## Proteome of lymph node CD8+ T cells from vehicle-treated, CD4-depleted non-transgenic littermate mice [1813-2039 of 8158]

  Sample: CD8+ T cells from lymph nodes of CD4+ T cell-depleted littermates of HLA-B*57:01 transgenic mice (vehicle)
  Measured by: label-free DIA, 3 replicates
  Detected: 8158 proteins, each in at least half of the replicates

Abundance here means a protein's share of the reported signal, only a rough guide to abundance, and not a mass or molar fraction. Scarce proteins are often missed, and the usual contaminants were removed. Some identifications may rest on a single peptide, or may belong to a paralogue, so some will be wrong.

| Rank | Gene | Amount (ppm) |
| --- | --- | --- |
| 1813 | Kif18a | 37 |
| 1814 | Rpia | 37 |
| 1815 | Tle3 | 37 |
| 1816 | Map1s | 36 |
| 1817 | Rad1 | 36 |
| 1818 | Tbc1d17 | 36 |
| 1819 | Strap | 36 |
| 1820 | Scly | 36 |
| 1821 | QNG1 | 36 |
| 1822 | Parn | 36 |
| 1823 | Uqcr10 | 36 |
| 1824 | Ddx54 | 36 |
| 1825 | Sin3a | 36 |
| 1826 | Drg2 | 36 |
| 1827 | Il4i1 | 36 |
| 1828 | Zcchc8 | 36 |
| 1829 | Safb2 | 36 |
| 1830 | Luc7l | 36 |
| 1831 | Ide | 36 |
| 1832 | Dus3l | 36 |
| 1833 | Sec31a | 36 |
| 1834 | Irf2bpl | 36 |
| 1835 | Stag1 | 36 |
| 1836 | Ddx31 | 36 |
| 1837 | Ufc1 | 36 |
| 1838 | Coa3 | 36 |
| 1839 | Ppp2r5c | 36 |
| 1840 | Slc3a2 | 36 |
| 1841 | Snx5 | 36 |
| 1842 | Acot9 | 36 |
| 1843 | Dpf2 | 36 |
| 1844 | Vps29 | 36 |
| 1845 | Vps39 | 36 |
| 1846 | Pelp1 | 36 |
| 1847 | Psmb6 | 36 |
| 1848 | Tmem258 | 36 |
| 1849 | Bin1 | 36 |
| 1850 | Macf1 | 36 |
| 1851 | Septin2 | 36 |
| 1852 | Tmed2 | 36 |
| 1853 | Tradd | 36 |
| 1854 | Txndc5 | 36 |
| 1855 | Ctnnbl1 | 36 |
| 1856 | Glb1 | 36 |
| 1857 | Bcl2l13 | 36 |
| 1858 | Rngtt | 35 |
| 1859 | Trac | 35 |
| 1860 | Lactb2 | 35 |
| 1861 | Pum3 | 35 |
| 1862 | Ptk2b | 35 |
| 1863 | Med24 | 35 |
| 1864 | Srrm1 | 35 |
| 1865 | Supt6h | 35 |
| 1866 | Polr3d | 35 |
| 1867 | Ogt | 35 |
| 1868 | Eefsec | 35 |
| 1869 | Nup107 | 35 |
| 1870 | Nup88 | 35 |
| 1871 | Ripk3 | 35 |
| 1872 | Htatsf1 | 35 |
| 1873 | Pwp2 | 35 |
| 1874 | Cisd1 | 35 |
| 1875 | Wdr77 | 35 |
| 1876 | Ndufb4 | 35 |
| 1877 | Abcg3 | 35 |
| 1878 | Haao | 35 |
| 1879 | Gatad2b | 35 |
| 1880 | Noc2l | 35 |
| 1881 | Dcaf13 | 35 |
| 1882 | Tmem106b | 35 |
| 1883 | Nup62 | 35 |
| 1884 | Cnpy2 | 35 |
| 1885 | Ahsa1 | 35 |
| 1886 | Rrm1 | 35 |
| 1887 | Alad | 35 |
| 1888 | Ep400 | 35 |
| 1889 | Shmt1 | 35 |
| 1890 | Scamp3 | 35 |
| 1891 | Herc4 | 35 |
| 1892 | Pcbp2 | 35 |
| 1893 | Rrp1b | 35 |
| 1894 | Mccc1 | 35 |
| 1895 | Pak1ip1 | 35 |
| 1896 | Emc1 | 35 |
| 1897 | Agpat1 | 35 |
| 1898 | Vps4b | 35 |
| 1899 | Cdc40 | 35 |
| 1900 | Traf3ip3 | 35 |
| 1901 | Gimap8 | 35 |
| 1902 | Prkcq | 35 |
| 1903 | Gnl3l | 34 |
| 1904 | Mgat5 | 34 |
| 1905 | Mrps18a | 34 |
| 1906 | Sp1 | 34 |
| 1907 | Cnot1 | 34 |
| 1908 | Pkn1 | 34 |
| 1909 | Hsd17b11 | 34 |
| 1910 | Eogt | 34 |
| 1911 | Uso1 | 34 |
| 1912 | Stmn2 | 34 |
| 1913 | Mrpl17 | 34 |
| 1914 | Gatad2a | 34 |
| 1915 | Timm44 | 34 |
| 1916 | Fbxo22 | 34 |
| 1917 | Vcpip1 | 34 |
| 1918 | Gtf3c4 | 34 |
| 1919 | Ddx41 | 34 |
| 1920 | Cd2 | 34 |
| 1921 | Shpk | 34 |
| 1922 | Irgm1 | 34 |
| 1923 | Gna13 | 34 |
| 1924 | Rraga | 34 |
| 1925 | Ipo9 | 34 |
| 1926 | Tiprl | 34 |
| 1927 | Ap2b1 | 34 |
| 1928 | Isoc2a | 34 |
| 1929 | Sigmar1 | 34 |
| 1930 | Ints3 | 34 |
| 1931 | Fkbp11 | 34 |
| 1932 | Ipo4 | 34 |
| 1933 | Leo1 | 34 |
| 1934 | Mcat | 34 |
| 1935 | Nup37 | 34 |
| 1936 | Mob4 | 34 |
| 1937 | Nipsnap2 | 34 |
| 1938 | Ptpa | 34 |
| 1939 | Serpinb1a | 34 |
| 1940 | Mrpl49 | 34 |
| 1941 | Mmut | 34 |
| 1942 | Runx3 | 34 |
| 1943 | Cpsf4 | 34 |
| 1944 | Clip1 | 34 |
| 1945 | Pbrm1 | 34 |
| 1946 | Iars1 | 34 |
| 1947 | Ubqln2 | 34 |
| 1948 | Rnaseh2b | 34 |
| 1949 | Utp11 | 33 |
| 1950 | Dnaja3 | 33 |
| 1951 | Casp2 | 33 |
| 1952 | Epb41 | 33 |
| 1953 | Akr1c13 | 33 |
| 1954 | Surf6 | 33 |
| 1955 | Ciao1 | 33 |
| 1956 | Ints1 | 33 |
| 1957 | Plekha2 | 33 |
| 1958 | Naa35 | 33 |
| 1959 | Bcor | 33 |
| 1960 | Lars1 | 33 |
| 1961 | Emc7 | 33 |
| 1962 | Hsdl1 | 33 |
| 1963 | Stx7 | 33 |
| 1964 | Dynll2 | 33 |
| 1965 | Bop1 | 33 |
| 1966 | Trappc2l | 33 |
| 1967 | Ythdc1 | 33 |
| 1968 | Scfd1 | 33 |
| 1969 | Shq1 | 33 |
| 1970 | Aldh3a2 | 33 |
| 1971 | Gnpnat1 | 33 |
| 1972 | Ubap2l | 33 |
| 1973 | Msra | 33 |
| 1974 | Dtymk | 33 |
| 1975 | Hdac2 | 33 |
| 1976 | Rcn3 | 33 |
| 1977 | Ggh | 33 |
| 1978 | Ppp1r8 | 33 |
| 1979 | Hsd11b1 | 33 |
| 1980 | Ppil3 | 33 |
| 1981 | Ugp2 | 33 |
| 1982 | Upf1 | 33 |
| 1983 | Nek9 | 33 |
| 1984 | Nifk | 33 |
| 1985 | Cul5 | 33 |
| 1986 | Por | 33 |
| 1987 | Ciao2a | 33 |
| 1988 | Psat1 | 33 |
| 1989 | Gclc | 33 |
| 1990 | Ppan | 33 |
| 1991 | Iqgap2 | 33 |
| 1992 | Glipr2 | 33 |
| 1993 | Csnk2a2 | 33 |
| 1994 | Cd2ap | 33 |
| 1995 | Capn2 | 33 |
| 1996 | Ube3a | 33 |
| 1997 | Ppp1cc | 33 |
| 1998 | Anapc2 | 32 |
| 1999 | Nup214 | 32 |
| 2000 | Arhgef12 | 32 |
| 2001 | Naxe | 32 |
| 2002 | Ssbp2 | 32 |
| 2003 | Yme1l1 | 32 |
| 2004 | Ilk | 32 |
| 2005 | Utp15 | 32 |
| 2006 | Isg15 | 32 |
| 2007 | Itsn2 | 32 |
| 2008 | Stat6 | 32 |
| 2009 | Mark2 | 32 |
| 2010 | Utp23 | 32 |
| 2011 | Abi1 | 32 |
| 2012 | Serpina1b | 32 |
| 2013 | Fam162a | 32 |
| 2014 | Ifi30 | 32 |
| 2015 | Cmah | 32 |
| 2016 | Sh3glb2 | 32 |
| 2017 | Smarca2 | 32 |
| 2018 | Sacm1l | 32 |
| 2019 | Qrich1 | 32 |
| 2020 | Ube2q1 | 32 |
| 2021 | Macrod1 | 32 |
| 2022 | Dnm1l | 32 |
| 2023 | Ppp4r3a | 32 |
| 2024 | Cops2 | 32 |
| 2025 | Gcn1 | 32 |
| 2026 | Emc4 | 32 |
| 2027 | Dis3l2 | 32 |
| 2028 | Gtf2f2 | 32 |
| 2029 | Zfp36l1 | 32 |
| 2030 | Nfatc2ip | 32 |
| 2031 | Nudt3 | 32 |
| 2032 | Map2k6 | 32 |
| 2033 | Rassf5 | 32 |
| 2034 | Mad1l1 | 32 |
| 2035 | Virma | 32 |
| 2036 | Eml3 | 32 |
| 2037 | Cyb5r3 | 32 |
| 2038 | Osbpl9 | 32 |
| 2039 | Isg20l2 | 32 |